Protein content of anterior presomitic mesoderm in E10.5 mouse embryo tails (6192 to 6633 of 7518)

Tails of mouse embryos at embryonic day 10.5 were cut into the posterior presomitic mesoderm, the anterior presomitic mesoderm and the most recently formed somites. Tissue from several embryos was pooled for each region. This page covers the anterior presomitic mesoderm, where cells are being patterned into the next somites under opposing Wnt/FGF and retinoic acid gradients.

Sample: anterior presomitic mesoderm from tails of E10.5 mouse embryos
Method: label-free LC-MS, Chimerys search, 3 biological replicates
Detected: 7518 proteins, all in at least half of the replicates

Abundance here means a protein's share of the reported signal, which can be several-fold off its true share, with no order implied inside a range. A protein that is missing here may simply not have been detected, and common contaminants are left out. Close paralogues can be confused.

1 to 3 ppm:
Abhd14a
Abhd14b
Acbd5
Acox3
Acp5
Acvr1b
Acyp2
Add2
Aen
Alas1
Alg8
Als2
Amd2
Amz2
Anapc13
Ankrd46
Ap1m2
Apbb2
Aph1a
Arap3
Arhgap18
Arhgef16
Arl10
Armcx3
Arsb
Asb3
Atf7
Atg2a
Atp8a1
Atrip
Atxn7l3
Auh
Bbx
Bcl10
Bcl2
Bet1
Bin2
Bmp7
Bmpr1a
Brca2
Cab39l
Cacfd1
Camk2d
Camk4
Cant1
Cars
Cbfa2t2
Ccdc127
Ccdc91
Ccnyl1
Cd47
Cdc42ep5
Cdc7
Cdh6
Cdk10
Celf2
Cenatac
Cenpq
Cep290
Cep68
Cep83
Cep85
Cept1
Cercam
Cers6
Cfh
Chfr
Chml
Cldn3
Cldnd1
Cln8
Cluap1
Cnrip1
Col1a2
Cop1
Coq3
Coq8b
Cox11
Cramp1
Crppa
Crybg3
Cspp1
Ctbs
Cxcl12
Cxxc5
Cyp26a1
Daglb
Dapk1
Ddx25
Degs1
Dgcr6
Dnajb4
Dock5
Donson
Dpy19l1
Dtx2
Dusp11
Dusp28
Dusp4
Ebf2
Efr3a
Emc6
Enkd1
Entpd6
Eps8
Ercc5
Erich1
Exd2
F2
F8a
Fam120b
Fam171a2
Fam234a
Fam3a
Fam76a
Fam76b
Fanca
Farp2
Fat3
Fbxl12
Fchsd2
Fer
Fermt3
Fgd4
Fgfr2
Fhip1b
Fign
Fndc3b
Fzd6
Fzr1
G2e3
Gabarapl1
Galnt4
Gas1
Gba2
Gbx2
Ggcx
Ggnbp2
Gk
Glrx
Gm14326
Gm5124
Gpbp1
Gpr107
Gprc5a
Gpx2
Gstcd
Gstm7
Gtf2h3
Gtf2h4
Gtpbp2
Gzf1
Haghl
Hapln3
Hdac8
Hmgl6
Hoxc11
Hspa12a
Hspb8
Hykk
Icam1
Icam2
Ighm
Ighmbp2
Itfg1
Itfg2
Itga8
Itih2
Jag1
Jmjd1c
Jund
Kat5
Kbtbd4
Kctd17
Kdm8
Kdsr
Kidins220
Kif18b
Kif21b
Klc3
Klf12
Klf13
Klhdc3
Klhl12
Klhl7
Kyat1
Ldlrap1
Lig4
Lin9
Lins1
Lmcd1
Lrch4
Lrfn4
Lrig2
Lrig3
Lrrc1
Lrrc42
Lrrc49
Lrrc8a
Lrrcc1
Lum
Lyn
Lztr1
Madd
Maml2
Manea
Maob
Map4k3
Mbd2
Me1
Med26
Med7
Med9
Meis2
Met
Mettl17
Mgme1
Micu1
Mid1
Midn
Mindy3
Mis18a
Mis18bp1
Mllt1
Mlx
Mmrn2
Mnx1
Mrpl34
Mrps18c
Msantd3
Mterf2
Mtg1
Mthfsd
Mtif3
Mtrr
Mutyh
Nat9
Nckipsd
Ncoa4
Ndor1
Ndufaf6
Neurl4
Nfkb2
Ngrn
Nhlrc3
Nhsl1
Nid2
Notch3
Nudt12
Odc1
Ogfod3
Ormdl2
Osbpl2
P33monox
Pagr1a
Paip2b
Pank1
Pard3b
Pcbp3
Pcmtd1
Pcmtd2
Pcnx3
Pdpr
Pgs1
Pheta1
Phf12
Phf21a
Phospho2
Pik3c2b
Pip4p1
Pip5k1a
Pkp2
Plekhj1
Pnpla6
Pomt2
Ppl
Ppm1d
Ppp1r14a
Ppp1r37
Prelid1
Prl2c3
Prmt6
Prr14
Pstk
Pusl1
Uncharacterized protein C3orf38 homolog (Q3TTL0)
Uncharacterized protein C5orf34 homolog (Q3UJC8)
Type I epidermal keratin mRNA, 3'end (Q61782)
UPF0489 protein C5orf22 homolog (Q8BGC1)
Acyl-coenzyme A oxidase (Q8BW35)
AP complex subunit beta (Q9D8S2)
Rab13
Rab4a
Rabgap1l
Ralgapa2
Rapgef2
Rarg
Rasa2
Rbck1
Rcbtb1
Rcc1l
Rdh14
Reep4
Renbp
Rest
Rexo1
Rfwd3
Rgp1
Rhobtb3
Rmi2
Rnaseh1
Rnf121
Rnf169
Rnf5
Rpap2
Rpgr
Rps6kb2
Rragd
Rtl8b
Sac3d1
Schip1
Scml2
Scyl3
Sec22a
Selenos
Sema4d
Serhl
Serpinb1a
Setd6
Sfmbt1
Sfrp2
Sgtb
Sh3rf1
Shank1
She
Siah1a
Sipa1l1
Sirt5
Six5
Ska1
Ski
Slc25a25
Slc25a36
Slc25a37
Slc30a9
Slc35b1
Slc38a1
Slc38a10
Slc43a3
Slc8a2
Smad2
Smdt1
Smtn
Snapc2
Spata13
Spats2l
Spint1
Spns1
Srgap1
Ss18l2
Stard4
Stat2
Stk25
Ston2
Stx17
Sumf1
Supt3
Synrg
Tada1
Tada2b
Taf3
Tapt1
Tbc1d24
Tbrg1
Tcea3
Tcf7
Tent4a
Tex9
Tgfbi
Tgif1
Thap4
Ticrr
Tlcd3a
Tmem131l
Tmem181b-ps
Tmem186
Tmem223
Tmem242
Tmem97
Tmsb15l
Tmub1
Tppp3
Tpst1
Trabd
Traip
Trappc6a
Trim16
Trim3
Trim59
Trp53rka
Trpc4ap
Tsc22d1
Tstd3
Ttl
Tube1
Tubgcp5
Tyro3
Tysnd1
U2af1l4
Ubtd2
Upf3a
Uqcc6
Usp37
Utp14b
Vcpkmt
Vma21
Vps8
Wdfy2
Wdr24
Wrap53
Xpc
Xylb
Yif1a
Yipf6
Zbed3
Zbtb39
Zc3h7a
Zcchc4
Zdhhc17
Zfp41
Zfp442
Zfp646
Zfp664
Zfp703
Zfp869
Zfyve19
Zgrf1
Znf277
Znf346
Znf618
Zswim9
Zzz3